**Aldoa (Fructose-bisphosphate aldolase) in Cricetulus griseus [G3I4H6]**

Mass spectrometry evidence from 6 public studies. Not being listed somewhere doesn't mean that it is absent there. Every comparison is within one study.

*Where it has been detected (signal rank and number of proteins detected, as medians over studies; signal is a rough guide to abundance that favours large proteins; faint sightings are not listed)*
- CHO-K1 cells  #17 of 3000 (5 studies, 2 to 100)
- CHO-K1GS cells  #110 of 4700 (1 study)

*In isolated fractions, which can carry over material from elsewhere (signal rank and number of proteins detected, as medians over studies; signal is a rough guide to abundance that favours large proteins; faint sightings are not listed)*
- CHO-K1 cells, microvesicles  #12 of 300 (1 study)
- CHO-K1 cells, extracellular vesicles  #19 of 280 (1 study)
- CHO cells, culture medium  #47 of 1400 (1 study)

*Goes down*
- CHO-K1 suspension cells from bioreactor cultures; late death phase vs logarithmic phase: 4.4× (n=2)

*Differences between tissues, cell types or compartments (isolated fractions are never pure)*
- Cricetulus griseus CHO-K1 cells; small extracellular vesicles vs soluble host cell protein, logarithmic phase: 34× higher (n=2)